## rplP Large ribosomal subunit protein uL16 in Helicobacter pylori

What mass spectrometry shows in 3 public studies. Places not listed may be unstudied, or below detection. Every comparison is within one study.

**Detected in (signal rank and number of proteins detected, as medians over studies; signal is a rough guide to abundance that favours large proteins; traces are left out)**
- cultured cells | no. 220 of 1100 (3 studies, 140 to 270)

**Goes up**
- trypsin shaving vs no trypsin, 10 min, unfixed cells, in shaving supernatant of live Helicobacter pylori strain J99 cells: 15× (n=4)
- trypsin shaving vs no trypsin, 20 min, unfixed cells, in shaving supernatant of live Helicobacter pylori strain J99 cells: 23× (n=4)
- trypsin shaving vs no trypsin, 30 min, unfixed cells, in shaving supernatant of live Helicobacter pylori strain J99 cells: 21× (n=4)
- trypsin shaving vs no trypsin, 10 min, PFA-fixed cells, in shaving supernatant of live Helicobacter pylori strain J99 cells: 2.3× (n=4)
- trypsin shaving vs no trypsin, 30 min, PFA-fixed cells, in shaving supernatant of live Helicobacter pylori strain J99 cells: 2.1× (n=4)